## Mesocricetus auratus LOC101842045 NADH-cytochrome b5 reductase

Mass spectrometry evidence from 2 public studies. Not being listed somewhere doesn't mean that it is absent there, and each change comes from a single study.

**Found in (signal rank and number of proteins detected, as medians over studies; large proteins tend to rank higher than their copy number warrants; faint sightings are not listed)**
inferior colliculus; rank 430 of 5000 (1 study)
BHK-21 cells; rank 520 of 7000 (1 study)

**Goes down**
4 °C cold exposure vs 37 °C [hamster BHK-21 fibroblast cells]: 1.4-fold (n=4)